Title: Glycine max LOC100814740 (Beta-glucosidase)

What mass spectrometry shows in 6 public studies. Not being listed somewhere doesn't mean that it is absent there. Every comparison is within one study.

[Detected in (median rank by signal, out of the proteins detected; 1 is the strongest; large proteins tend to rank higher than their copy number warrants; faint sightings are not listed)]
- miso (microbial community with Glycine max) — no. 94 of 1200 (1 study)
- tempeh (microbial community with Glycine max) — no. 470 of 1100 (1 study)
- root — no. 1100 of 5500 (1 study)
- seed — no. 870 of 3500 (1 study)
- leaf — no. 1300 of 7200 (1 study)
- radicle — no. 2100 of 3100 (1 study)
- alternative protein food — no. 2600 of 4300 (1 study)

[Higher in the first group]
- flooding (2 days) vs non-flooded, in wild type — roots including hypocotyl of 4-day-old soybean seedlings, cultivar Enrei — 1.8-fold (n=3)